Title: PA14_64930 (Putative ADP-ribose pyrophosphatase), Pseudomonas aeruginosa [A0A0H2ZI60]

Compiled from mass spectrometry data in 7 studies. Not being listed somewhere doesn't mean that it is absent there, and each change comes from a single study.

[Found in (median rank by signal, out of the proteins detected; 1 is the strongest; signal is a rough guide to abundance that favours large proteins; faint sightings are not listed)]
cultured cells	no. 910 of 2600 (6 studies, 290 to 1200)

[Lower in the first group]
Pseudomonas aeruginosa UCBPP-PA14 cells in MOPS minimal medium; nutrient-replete growth vs 48 h nitrogen starvation: 7x (n=4)
Pseudomonas aeruginosa PA14 liquid cultures; 3 h vs 1 h of growth: 1.6x (n=4)